Title: Tc00.1047053508959.4, Cytochrome c, putative, Trypanosoma cruzi

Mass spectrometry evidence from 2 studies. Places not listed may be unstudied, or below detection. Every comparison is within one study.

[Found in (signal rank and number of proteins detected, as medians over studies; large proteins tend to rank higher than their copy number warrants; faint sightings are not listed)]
- epimastigotes [no. 58 of 7500 (1 study)]
- trypomastigotes [no. 66 of 3400 (1 study)]
- amastigotes [no. 110 of 4700 (1 study)]
- cultured cells [no. 290 of 1900 (1 study)]
- cultured cells [no. 1100 of 1900 (1 study)]